Title: hacd-1 (Hydroxy-Acyl-CoA Dehydrogenase) in Caenorhabditis elegans

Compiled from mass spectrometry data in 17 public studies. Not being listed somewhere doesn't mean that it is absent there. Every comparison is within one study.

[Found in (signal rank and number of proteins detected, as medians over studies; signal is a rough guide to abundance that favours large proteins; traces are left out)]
whole body | #1300 of 4700 (5 studies, 490 to 2700)
intestine | #1100 of 2100 (1 study)
larva | #1400 of 3300 (1 study)
young adult | #1700 of 5200 (2 studies)
whole animal | #1800 of 5000 (3 studies, 730 to 2200)
gonad | #1300 of 2500 (1 study)
whole organism | #2000 of 4500 (3 studies, 1900 to 2300)

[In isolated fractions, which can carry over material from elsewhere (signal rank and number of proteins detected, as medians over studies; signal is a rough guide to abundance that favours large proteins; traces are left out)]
whole-animal lysate, soluble fraction | #450 of 4000 (1 study)

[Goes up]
L3 larvae (exiting dauer) vs dauer larvae [whole daf-2(e1370) mutant Caenorhabditis elegans larvae]: 4.7x (n=3)
added Sip1 vs no added chaperone [insoluble fraction of lysate from non-synchronized hsp-17 deletion Caenorhabditis elegans heated at 37 °C]: 12x (n=4)
adult day 12 vs adult day 2, both control RNAi [whole adult Caenorhabditis elegans worms fed E. coli HT115]: 3.3x (n=5)

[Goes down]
UV-B (60 mJ/cm2, 6 h) vs mock treatment [whole L1 larvae of Caenorhabditis elegans (wild type N2)]: 2.1x (n=5)
UV-B (60 mJ/cm2, 6 h) vs mock treatment [whole L1 larvae of Caenorhabditis elegans lin-52(n771) mutants]: 2.5x (n=5)
day 5 vs day 1 of adulthood, wild type [whole adult C. elegans worms]: 1.7x (n=4)
day 15 vs day 1 of adulthood, wild type [whole adult C. elegans worms]: quantified only in WT day 1 (n=4)
cisplatin (300 ug/ml, 6 h) vs untreated, in sek-1 mutants [1-day-old adult Caenorhabditis elegans sek-1 mutant worms]: 1.6x (n=4)

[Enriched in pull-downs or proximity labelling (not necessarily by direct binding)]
Sip1 pull-down vs pre-immune serum control, at 37 °C [antiserum co-immunoprecipitations from lysate of mixed-stage Caenorhabditis elegans worms]: 2.5x (n=3)
Hsp16.2 pull-down vs pre-immune serum control, at 37 °C [antiserum co-immunoprecipitations from lysate of mixed-stage Caenorhabditis elegans worms]: 3x (n=3)

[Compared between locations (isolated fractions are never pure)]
gonad vs intestine, tissue pooled from five worms [Caenorhabditis elegans]: 2.2x lower (n=4)